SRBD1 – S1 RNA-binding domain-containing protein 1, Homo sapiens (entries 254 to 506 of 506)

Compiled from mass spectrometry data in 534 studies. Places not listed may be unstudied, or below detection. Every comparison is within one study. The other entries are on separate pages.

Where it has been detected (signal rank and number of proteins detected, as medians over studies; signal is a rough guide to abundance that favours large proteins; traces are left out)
  left atrium	rank 3300 of 5300 (1 study)
  glioblastoma cells	rank 3800 of 7200 (3 studies, 3500 to 4100)
  HT-29 cells	rank 4100 of 8300 (4 studies, 2400 to 4300)
  Caco-2 cells (Homo sapiens with Severe acute respiratory syndrome coronavirus 2)	rank 3500 of 6100 (2 studies, 3200 to 3900)
  Mono-Mac-6 cells	rank 3500 of 6000 (1 study)
  pelvis bone marrow	rank 3400 of 5500 (1 study)
  HUVEC	rank 4200 of 8500 (3 studies, 3600 to 4400)
  GAMG cells	rank 3800 of 7000 (2 studies, 3500 to 4100)
  ME-1 cells	rank 3500 of 5800 (1 study)
  NCI-H2030 cells	rank 3600 of 6200 (1 study)
  SKOV3-IP1 cells	rank 3600 of 6300 (1 study)
  Jurkat cells	rank 4000 of 7600 (6 studies, 2100 to 5800)
  astrocytes	rank 3400 of 5600 (1 study)
  SCaBER cells	rank 3400 of 5400 (1 study)
  esophagus	rank 3600 of 6000 (1 study)
  iPSC-derived dopaminergic neurons	rank 4300 of 8800 (1 study)
  low-grade serous ovarian carcinoma cell lines	rank 3400 of 5500 (1 study)
  KG-1 cells	rank 3600 of 6000 (1 study)
  HaCaT cells	rank 4300 of 8400 (3 studies, 3200 to 4500)
  MFM223 and MDA-MB-231 cells	rank 3900 of 6900 (1 study)
  A549 cells (Homo sapiens with Influenza B virus)	rank 3400 of 5300 (1 study)
  HFFF-TERT fibroblasts (Homo sapiens with human cytomegalovirus)	rank 3600 of 5800 (1 study)
  patient-derived tumoroids	rank 3800 of 6600 (1 study)
  pericytes	rank 3800 of 6500 (1 study)
  tumor pericytes	rank 3500 of 5600 (1 study)
  UT-7 cells	rank 3600 of 5900 (1 study)
  T47D cells	rank 3500 of 5600 (1 study)
  exocrine pancreas parenchyma	rank 3700 of 5900 (1 study)
  U251 cells	rank 3500 of 5400 (1 study)
  ES-2 cells	rank 3300 of 4800 (1 study)
  UM-UC-3 cells	rank 3400 of 5200 (1 study)
  astrocytes (Homo sapiens with Human immunodeficiency virus 1 with Severe acute respiratory syndrome coronavirus 2)	rank 3600 of 5600 (1 study)
  colon cancer cells	rank 3700 of 6100 (1 study)
  skin tumor	rank 3900 of 6500 (1 study)
  iPSC-derived macrophages	rank 4600 of 9100 (1 study)
  NIH:OVCAR-3 cells	rank 3400 of 4900 (1 study)
  Flp-In 293 cells	rank 4200 of 7700 (1 study)
  fibroblasts (Homo sapiens with human cytomegalovirus)	rank 3900 of 6600 (1 study)
  EOL-1 cells	rank 3700 of 5900 (1 study)
  OCI-AML5 cells	rank 3700 of 5900 (1 study)
  skull	rank 3500 of 5100 (1 study)
  Caco-2 cells	rank 4100 of 7100 (2 studies, 4000 to 4200)
  Burkitt lymphoma tumor	rank 3400 of 4900 (1 study)
  MOLM-13 cells	rank 3700 of 5800 (3 studies, 1500 to 4300)
  LNCaP cells	rank 3900 of 6400 (4 studies, 3200 to 4300)
  NB1 cells	rank 4500 of 8300 (2 studies, 4300 to 4600)
  SET-2 cells	rank 3800 of 5900 (1 study)
  skin fibroblasts	rank 4000 of 6500 (2 studies, 2700 to 5300)
  LP-1 cells	rank 4400 of 8100 (1 study)
  PL-21 cells	rank 3700 of 5700 (1 study)
  prostate cancer organoids	rank 4100 of 7100 (1 study)
  luminal progenitor cells	rank 3800 of 5800 (1 study)
  aortic endothelial cells	rank 4600 of 8600 (1 study)
  Calu-3 cells (Homo sapiens with Severe acute respiratory syndrome coronavirus 2)	rank 4300 of 7400 (2 studies, 3700 to 4800)
  IGROV1 cells	rank 3600 of 5200 (1 study)
  pericytes (Homo sapiens with Severe acute respiratory syndrome coronavirus 2)	rank 4000 of 6500 (1 study)
  melanoma	rank 4300 of 7400 (2 studies, 3900 to 4600)
  AGS cells	rank 4000 of 6500 (2 studies, 2600 to 5400)
  kidney endothelial cells	rank 4600 of 8500 (1 study)
  aortic smooth muscle cells	rank 3600 of 5300 (1 study)
  dermal fibroblasts	rank 4000 of 6400 (3 studies, 2700 to 5300)
  MV4-11 cells	rank 4200 of 7000 (4 studies, 3300 to 5000)
  astrocytes (Homo sapiens with Severe acute respiratory syndrome coronavirus 2)	rank 3700 of 5600 (1 study)
  PLB-985 cells	rank 3800 of 5900 (1 study)
  lung endothelial cells	rank 4600 of 8500 (1 study)
  THP-1 macrophages (Homo sapiens with Vaccinia virus)	rank 4300 of 7200 (1 study)
  proximal tubular epithelial cells	rank 4000 of 6400 (1 study)
  LM3 cells	rank 3700 of 5300 (1 study)
  neurons	rank 3800 of 5800 (1 study)
  cerebral organoids	rank 4200 of 6800 (3 studies, 3200 to 4400)
  peripheral blood mononuclear cells	rank 4000 of 6100 (2 studies, 3900 to 4000)
  BT-549 cells	rank 4400 of 7500 (1 study)
  double-positive cells	rank 3900 of 5800 (1 study)
  JeKo-1 cells	rank 3800 of 5500 (1 study)
  AC16 cells	rank 4100 of 6500 (2 studies)
  pericytes (Homo sapiens with Human immunodeficiency virus 1 with Severe acute respiratory syndrome coronavirus 2)	rank 4100 of 6500 (1 study)
  OPM-2 cells	rank 4600 of 8100 (1 study)
  A673 cells	rank 4100 of 6300 (1 study)
  enteroids	rank 4100 of 6300 (1 study)
  THP-1 macrophages	rank 4300 of 7100 (1 study)
  cardiac endothelial cells	rank 4800 of 8400 (1 study)
  BJ-5ta cells	rank 4200 of 6400 (1 study)
  iPSC-derived astrocytes (Homo sapiens with JC polyomavirus)	rank 4500 of 7600 (1 study)
  brain endothelial cells	rank 4800 of 8500 (1 study)
  ovarian tumor	rank 4500 of 7300 (1 study)
  blastocyst	rank 4000 of 5800 (1 study)
  HUVEC-CS cells	rank 4100 of 5900 (1 study)
  PANC-1 cells	rank 4800 of 8200 (2 studies, 4300 to 5300)
  T-REx-293 cells	rank 5000 of 8900 (1 study)
  A549 cells (Homo sapiens with Severe acute respiratory syndrome coronavirus 2)	rank 4100 of 6000 (2 studies, 3100 to 5100)
  SNU-423 cells	rank 4400 of 6600 (1 study)
  transplanted colon organoids	rank 4400 of 6700 (1 study)
  kidney tubulointerstitium	rank 4500 of 6800 (1 study)
  MEG-01 cells	rank 4700 of 7400 (1 study)
  EBC-1 cells	rank 4600 of 7100 (1 study)
  brain	rank 4300 of 6300 (1 study)
  liver endothelial cells	rank 5100 of 8400 (1 study)
  cholangiocytes	rank 4800 of 7500 (1 study)
  placenta barrier model	rank 4800 of 7200 (1 study)
  Huh7 cells (Homo sapiens with SARS coronavirus)	rank 4500 of 6500 (1 study)
  SW1990 cells	rank 4700 of 7000 (1 study)
  endothelial colony forming cells	rank 5300 of 8300 (1 study)
  blood outgrowth endothelial cells	rank 5300 of 8300 (1 study)
  Ewing sarcoma cells	rank 5000 of 7300 (1 study)
  MD55A3 cells	rank 5100 of 7700 (1 study)
  iPSC-derived retinal pigment epithelium	rank 5100 of 7600 (1 study)
  IMR-90 cells	rank 5100 of 7500 (1 study)
  HEK293 Flp-In cells	rank 5600 of 8400 (1 study)
  lymphoma cell lines	rank 6200 of 9100 (1 study)
  head and neck squamous cell carcinoma tumor	rank 6300 of 9200 (1 study)

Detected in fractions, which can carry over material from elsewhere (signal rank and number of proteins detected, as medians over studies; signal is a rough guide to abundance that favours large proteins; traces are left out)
  Huh7 cells, nucleus	rank 280 of 4200 (1 study)
  HAP1 cells, nucleus	rank 340 of 2400 (1 study)
  HEK293 cells, chromatin	rank 670 of 4500 (1 study)
  HCT116 cells, nucleus	rank 660 of 2700 (3 studies, 660 to 840)
  metastatic melanoma tissue, extracellular vesicles	rank 1100 of 6000 (1 study)
  naive pluripotent stem cells, chromatin	rank 1000 of 5600 (1 study)
  RPE1 cells, chromatin	rank 1100 of 4600 (1 study)
  KBM-7 cells, chromatin	rank 970 of 3200 (1 study)
  H1299 cells, nuclear inclusions	rank 990 of 3300 (1 study)
  glioblastoma cells, mitochondria-associated membranes	rank 1600 of 7500 (1 study)
  HEK293T cells, microsomes	rank 1700 of 6400 (1 study)

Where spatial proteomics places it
  high-density nucleosol, including ribosome	HCC827 cells, MCF7 cells, NCI-H322 cells, U251 cells
  chromatin	U2OS cells, A549 cells
  nucleus	NCI-H1975 cells, NCI-H2009 cells, HEK293 cells, iNeurons

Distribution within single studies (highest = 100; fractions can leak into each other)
  SD-1 cells 100, HEL92.1.7 cells 100, KG-1a cells 82, OCI-AML3 cells 81, down to OCI-AML2 cells 34
  SU.86.86 cells 100, KYSE-270 cells 63, TT cells 46, COR-L24 cells 42
  SK-BR-3 cells membranes 100, PNT2 cells membranes 11
  induced pluripotent stem cells 100, HUVEC 14, iPSC-derived endothelial cells 13
  HuH-6 cells 100, HepG2 cells 73, SNU-182 cells 71, PLC/PRF/5 cells 48, down to Hep3B cells 27
  BLM cells 100, LPS141 cells 100, MCF7 cells 84, SK-MEL-2 cells 81, down to Jurkat cells 41
  Huh-6 cells 100, HepG2 cells 73, SNU-182 cells 71, PLC/PRF/5 cells 48, down to Hep3B cells 27
  fractions of neural stem cells: nucleus 100, whole 18, cytosol 11

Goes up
  osteogenic induction for 14 days vs growth medium (day 0), mock control cells — human ASC/TERT1 adipose-derived mesenchymal stem cells carrying an empty vector — 1.7x (n=3)
  osteogenic induction for 14 days vs growth medium (day 0), control shRNA cells — human ASC/TERT1 adipose-derived mesenchymal stem cells carrying a control shRNA vector — 1.6x (n=3)
  colon tumour vs non-tumour mucosa — extracellular vesicles isolated from the interstitium of human colon tissue — 2.9x (n=10)
  FBL knockdown vs scrambled control, 48 h — cultured human cells — 1.3x (n=3)
  FBL knockdown vs scrambled control, 96 h — cultured human cells — 1.4x (n=3)
  heat shock vs control — crude chromatin fraction of human HEK293 cells — 2.5x (n=3)
  heat shock followed by recovery vs control — crude chromatin fraction of human HEK293 cells — 1.6x (n=3)
  MRPS31 knockout vs wild type — human HEK293 cells — 1.7x (n=4)
  iPSC 201B7 vs parental dermal fibroblasts — human induced pluripotent stem cells 201B7 vs human dermal fibroblasts HDF1388 in culture — 1.8x (n=3)
  lesional psoriasis skin vs healthy control skin — laser-microdissected inner epidermis (excluding stratum corneum) of human skin biopsies — 2.1x (n=8)
  day 4 of differentiation vs day 0 iPSCs — human Ff-I01 iPSCs differentiated into hepatocyte-like cells in 2D culture — 1.4x (n=2)
  day 7 of differentiation vs day 0 iPSCs — human Ff-I01 iPSCs differentiated into hepatocyte-like cells in 2D culture — 1.4x (n=3)
  day 9 of differentiation vs day 0 iPSCs — human Ff-I01 iPSCs differentiated into hepatocyte-like cells in 2D culture — 1.6x (n=3)
  day 11 of differentiation vs day 0 iPSCs — human Ff-I01 iPSCs differentiated into hepatocyte-like cells in 2D culture — 1.4x (n=3)
  long-term estrogen deprivation vs parental regular medium — human MCF7 breast cancer cells — 1.6x (n=3)
  radioresistant vs parental (radiosensitive) — human MDA-MB-231 triple-negative breast cancer cells — 2.6x (n=3)
  EZH2 inhibitor vs DMSO — human OCI-Ly8 diffuse large B cell lymphoma cells — 2x (n=4)
  3 nM carfilzomib (16 h) vs DMSO — human OPM2 multiple myeloma cells — 1.3x (n=3)
  STAU1 knockdown vs control — human RD embryonal rhabdomyosarcoma cells — 1.5x (n=3)
  10 µM TBBPA vs DMSO (8 days) — in vitro differentiated human SGBS adipocytes — 1.6x (n=4)
  retinoic acid in 10% FBS for 6 days vs undifferentiated — human SH-SY5Y neuroblastoma cells — 2.2x (n=3)
  retinoic acid in 3% FBS for 6 days vs undifferentiated — human SH-SY5Y neuroblastoma cells — 3x (n=3)
  DON vs untreated — human U1 promonocytic cells latently infected with HIV-1 — 1.5x (n=3)
  DON plus prostratin vs untreated — human U1 promonocytic cells latently infected with HIV-1 — 1.5x (n=3)
  DON vs untreated — human U937 promonocytic cells — 1.6x (n=3)
  DON plus prostratin vs untreated — human U937 promonocytic cells — 1.5x (n=3)

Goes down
  22Rv1 prostate cancer cells vs benign RWPE-1 cells, both in MEM — human 22Rv1 prostate cancer cells vs human RWPE-1 benign prostate epithelial cells — 1.5x (n=3)
  NS1 G184R vs NS1 G184 virus (S103/I106 background) — human A549 cells — 1.5x (n=6)
  day 70 vs day 0 of differentiation — human cerebral organoids derived from stem cells — 1.5x (n=4)
  day 120 vs day 0 of differentiation — human cerebral organoids derived from stem cells — 1.6x (n=4)
  cortical organoids (IDMA medium) vs undifferentiated iPSCs — 10-week cortical organoids differentiated from human induced pluripotent stem cells vs human induced pluripotent stem cells (UCLiOO017-A-1 line) — 4x (n=3)
  cortical organoids (BrainPhys medium) vs undifferentiated iPSCs — 10-week cortical organoids differentiated from human induced pluripotent stem cells vs human induced pluripotent stem cells (UCLiOO017-A-1 line) — 4.2x (n=3)
  menadione vs untreated — human DU145 prostate cancer cells — 2.3x (n=4)
  neoplastic parenchyma vs histologically healthy acinar parenchyma — microdissected parenchymal regions of pancreas from pancreatic ductal adenocarcinoma patients — 3.7x (n=9)
  chronic heat stress 39 °C for 1 day vs 37 °C, wild type — human HEK293T cells — 1.5x (n=3)
  chronic heat stress 39 °C for 4 days vs 37 °C, wild type — human HEK293T cells — 1.6x (n=3)
  chronic heat stress 39 °C for 4 days vs 37 °C, Hsp90α knockout — human HEK293T cells — 1.5x (n=3)
  cysteine-free medium vs complete medium (24 h) — human HEK293T cells — 1.5x (n=4)
  MG132 vs DMSO in cysteine-free medium — human HEK293T cells — 1.6x (n=4)
  MLN4924 vs DMSO in cysteine-free medium — human HEK293T cells — 1.6x (n=4)
  Inflachromene (5 days) vs untreated — proliferative early-passage human IMR90 lung fibroblasts — 1.6x (n=3)
  replicative senescence vs proliferative cells — human IMR90 lung fibroblasts — 1.6x (n=4)
  day 6 vs day 0 of neuronal differentiation — H9 human embryonic stem cells differentiating into induced neurons by NGN2 induction — 1.4x (n=2)
  day 10 vs day 0 of neuronal differentiation — H9 human embryonic stem cells differentiating into induced neurons by NGN2 induction — 1.4x (n=2)
  day 12 vs day 0 of neuronal differentiation — H9 human embryonic stem cells differentiating into induced neurons by NGN2 induction — 1.4x (n=2)
  day 7 of neuronal induction vs undifferentiated iPSCs — human iPSC-derived cells carrying doxycycline-inducible NGN2, cultured feeder-free — 1.6x (n=3)
  iPSC-derived endothelial cells (day 21) vs undifferentiated iPSCs — human iPSC-derived endothelial cells vs human induced pluripotent stem cells — 6.4x (n=3)
  day 17 of differentiation vs day 0 — human induced pluripotent stem cells differentiated into keratinocytes in culture — 1.9x (n=5)
  day 10 of neuronal differentiation vs undifferentiated iPSCs — human KOLF2.1J iPSCs differentiated into neurons in culture — 1.5x (n=5)
  day 14 of neuronal differentiation vs undifferentiated iPSCs — human KOLF2.1J iPSCs differentiated into neurons in culture — 1.9x (n=5)
  day 21 of neuronal differentiation vs undifferentiated iPSCs — human KOLF2.1J iPSCs differentiated into neurons in culture — 2.7x (n=5)
  day 28 of neuronal differentiation vs undifferentiated iPSCs — human KOLF2.1J iPSCs differentiated into neurons in culture — 2x (n=5)
  day 5 vs day 0 of doxycycline-induced NGN3 differentiation — human NGN3-inducible iPSC-derived neurons (NGN3m line) differentiated in culture — 1.5x (n=3)
  basal-out suspension culture vs Matrigel culture, both in differentiation medium for 6 days — human jejunal enteroids derived from adult stem cells — 2.2x (n=4)
  apical-out suspension culture vs Matrigel culture, both in differentiation medium for 6 days — human jejunal enteroids derived from adult stem cells — 7.4x (n=4)
  erdafitinib-resistant vs parental — human JMSU1 bladder cancer cells — 1.6x (n=3)
  PMA vs untreated, in SNORD98-inactivated cells — human K562 cells with SNORD98 gene inactivated — 1.7x (n=4)
  heat shock (0 h recovery) vs mock shock — NP-40-soluble proteins of human K562 cells — 2x (n=3)
  heat shock (1 h recovery) vs mock shock — NP-40-soluble proteins of human K562 cells — 1.6x (n=3)
  heat shock (2 h recovery) vs mock shock — NP-40-soluble proteins of human K562 cells — 1.7x (n=3)
  10 nM R1881 vs ethanol vehicle — human LNCaP cells grown in charcoal-stripped serum medium — 1.5x (n=3)
  palbociclib (7 days) vs DMSO, in serum-containing medium — human MDA-MB-231 breast cancer cells — 1.9x (n=2)
  palbociclib (7 days) vs DMSO, serum-free medium for the last 24 h — human MDA-MB-231 breast cancer cells — 1.7x (n=3)
  IGF1 supplementation vs none, day 7 of differentiation — primary human myotubes differentiated in culture from skeletal muscle myoblasts in serum-free medium — 1.6x (n=4)
  IGF1 supplementation vs none, day 8 of differentiation — primary human myotubes differentiated in culture from skeletal muscle myoblasts in serum-free medium — 1.6x (n=4)
  IGF1 supplementation vs none, day 9 of differentiation — primary human myotubes differentiated in culture from skeletal muscle myoblasts in serum-free medium — 2x (n=4)
  IGF1 supplementation vs none, day 10 of differentiation — primary human myotubes differentiated in culture from skeletal muscle myoblasts in serum-free medium — 1.6x (n=4)
  day 10 vs day 1 of differentiation, with IGF1 — primary human myotubes differentiated in culture from skeletal muscle myoblasts in serum-free medium — 2.6x (n=4)
  heterozygous USP7 knockout vs wild type, differentiated — human SH-SY5Y neuroblastoma cells — 1.6x (n=3)
  FT671 vs DMSO, undifferentiated — human SH-SY5Y neuroblastoma cells — 1.6x (n=3)
  PMA-differentiated M0 macrophages vs undifferentiated THP-1 monocytes — PMA-differentiated human THP-1 macrophages vs human THP-1 cells — 1.5x (n=3)
  temozolomide for 10 days vs untreated — human U251 glioblastoma cells under continuous temozolomide treatment — 1.6x (n=5)
  aging vs control — human WI-38 fibroblast cells — 2.4x

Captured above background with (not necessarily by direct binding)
  modified AMANZI A RNA pull-down vs sense control RNA pull-down — RNA pull-downs from nuclear extract of human cultured cells — 2.5x (n=3)
  unmodified AMANZI A RNA pull-down vs sense control RNA pull-down — RNA pull-downs from nuclear extract of human cultured cells — 2.4x (n=3)
  SRBD1-HA pull-down vs parental cells without HA tag — anti-HA pull-downs from formaldehyde-crosslinked human HAP1 cells — 170x (n=4)
  EdU-biotin nascent DNA pull-down vs no biotin-azide control — nascent DNA iPOND pull-downs from human HCT116 cells — quantified only in untreated (n=3)
  PTBP1 decoy oligonucleotide pull-down vs scrambled oligonucleotide pull-down — biotinylated RNA oligonucleotide pull-downs from nuclear extract of human HEK293 cells — 2.1x (n=3)
  GFP-METTL9 pull-down vs GFP alone — GFP-Trap pull-downs from human HEK-293 T-REx Flp-In cells — quantified only in GFP-METTL9 (n=3)
  EHMT2-BirA*Flag pull-down vs BirA*Flag alone — streptavidin pull-downs from human HEK293 cells — quantified only in EHMT2 BioID (n=3)
  eGFP-FAN1 pull-down vs parental cells without GFP-FAN1 — GFP-Trap pull-downs from nuclear-enriched extracts of human HEK293 Flp-In T-REx cells — quantified only in eGFP-FAN1 bait (n=4)
  BmTyr with Cu labeling vs untransfected — human HEK293T cells, nucleus proximity-labeling samples — quantified only in BmTyr Cu (n=3)
  ZBTB11-GFP pull-down vs GFP alone — anti-GFP chromatin pull-downs from human HEK293T cells with doxycycline-induced GFP-tagged protein — quantified only in ZBTB11-GFP (n=2)
  ZBTB7A-GFP pull-down vs GFP alone — anti-GFP chromatin pull-downs from human HEK293T cells with doxycycline-induced GFP-tagged protein — quantified only in ZBTB7A-GFP (n=2)
  nucleosome pull-down vs empty beads — streptavidin-bead pull-downs from human HEK293T cell lysate — 13x (n=3)
  chromatosome (unmodified H1.2) pull-down vs empty beads — streptavidin-bead pull-downs from human HEK293T cell lysate — 9.4x (n=3)
  Flag-YTHDC1 pull-down vs empty vector pull-down — anti-FLAG pull-downs from human HEK293T cells — 6.1x (n=3)
  ERα-Flag BAR without doxycycline vs with doxycycline (ERα-Flag silenced) — anti-Flag BAR pull-downs from human MCF7-Tet-Off cells with inducible ERα-Flag — 3.2x (n=3)
  TMEM9B-AS1 RNA pull-down vs negative control RNA pull-down — RNA pull-downs from differentiated primary human skeletal muscle myotubes — quantified only in TMEM9B-AS1 RNA (n=3)
  poly(I:C) vs poly(C) — nucleic acid affinity pull-downs from lysates of human THP-1 cells — 4x (n=4)
  double-stranded ISD vs single-stranded ISD DNA — nucleic acid affinity pull-downs from lysates of human THP-1 cells — 2x (n=3)
  CDK11 pull-down vs rabbit IgG, OTS964-treated cells — pull-downs from nuclear and chromatin lysates of human THP-1 cells — quantified only in CDK11 OTS964 (n=3)
  RNF4-TULIP2 pull-down vs RNF4-TULIP2-ΔGG pull-down — Ni-NTA pull-downs of RNF4-TULIP2 constructs from human U2OS cells — quantified only in RNF4-TULIP2 (n=2)
  anti-SUMO2/3 IP vs control IgG IP, in wild-type cells — immunoprecipitates from human U2OS cells — quantified only in WT SUMO2/3 IP (n=3)
  anti-SUMO2/3 IP vs control IgG IP, in SENP3 knockout cells — immunoprecipitates from human U2OS cells — quantified only in KO SUMO2/3 IP (n=3)
  TurboID-TAp53γ pull-down vs TurboID alone — streptavidin pull-downs from human U2OS Flp-In T-REx cells expressing TurboID fusions, induced with tetracycline for 24 h — 2x (n=3)
  TurboID-Δ133p53β pull-down vs TurboID alone — streptavidin pull-downs from human U2OS Flp-In T-REx cells expressing TurboID fusions, induced with tetracycline for 24 h — 2x (n=3)
  TurboID-Δ40p53α pull-down vs TurboID alone — streptavidin pull-downs from human U2OS Flp-In T-REx cells expressing TurboID fusions, induced with tetracycline for 24 h — 3.8x (n=3)

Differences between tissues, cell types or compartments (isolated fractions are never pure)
  nucleus vs cytosol, resting cells — Homo sapiens CD4+ T cells — 4x higher (n=3)
  nucleus vs cytoplasm in mock-infected cells — Homo sapiens cultured cells — 12x higher (n=4)
  foreskin fibroblasts vs H9 embryonic stem cells — Homo sapiens — 1.4x lower (n=3)
  nuclear vs cytoplasmic fraction, mock-infected — Homo sapiens foreskin fibroblasts — 13x higher (n=3)
  nuclear fraction vs cytoplasmic fraction — Homo sapiens HEK293F cells — 11x higher (n=4)
  HepG2 cells vs PH5CH hepatocytes — Homo sapiens — 2.4x higher (n=3)
  HT-29 cells vs iPSCs — Homo sapiens — 1.5x lower (n=3)
  HUVECs vs iPSCs — Homo sapiens — 6.2x lower (n=3)
  nucleus vs whole cell input — human neural stem cells — 4.5x higher (n=4)
  nucleus vs cytosol — human neural stem cells — 7.7x higher (n=4)
  RKO cells vs iPSCs — Homo sapiens — 1.6x lower (n=3)

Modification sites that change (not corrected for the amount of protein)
  S151 phosphorylation (Q8N5C6): vvDD-IL2 vaccinia virus infection vs mock — human PANC-1 pancreatic carcinoma cells — 1.4x higher (n=4)
  S511 phosphorylation (Q8N5C6): 30 min anti-IgM stimulation vs unstimulated, both with DMSO solvent — human BL-2 Burkitt lymphoma cells — 3.7x higher (n=2)
  S90 phosphorylation (Q8N5C6): 4 days vs 0 min of differentiation — human pluripotent stem cells differentiating into cerebral organoids — 1.5x lower (n=4)
  S90 phosphorylation (Q8N5C6): 8 days vs 0 min of differentiation — human pluripotent stem cells differentiating into cerebral organoids — 1.7x lower (n=4)
  S964 phosphorylation (Q8N5C6): HBSS starvation (1 h) vs fed DMEM — human A549 cells — 2.2x lower (n=6)
  S964 phosphorylation (Q8N5C6): 30 min anti-IgM stimulation vs unstimulated, both with DMSO solvent — human BL-2 Burkitt lymphoma cells — 2.5x lower (n=2)
  S964 phosphorylation (Q8N5C6): Salmonella infection (30 min) vs uninfected — human HCT116 cells — 1.9x lower (n=3)
  S964 phosphorylation (Q8N5C6): Salmonella infection (2 h) vs uninfected — human HCT116 cells — 2.9x lower (n=3)
  S964 phosphorylation (Q8N5C6): Salmonella infection for 2 h vs 30 min — human HCT116 cells — 1.8x lower (n=3)
  S964 phosphorylation (Q8N5C6): cisplatin for 24 h vs untreated, V5-CT45 cells — human OVCAR5 ovarian cancer cells — 2.1x lower (n=4)
  S964 phosphorylation (Q8N5C6): okadaic acid vs untreated — human retinal pigment epithelial cells — 1.8x higher (n=3)
  S964 phosphorylation (Q8N5C6): LB-100 (4 µM, 12 h) vs untreated — human SW-480 colorectal adenocarcinoma cells — 2.2x higher (n=4)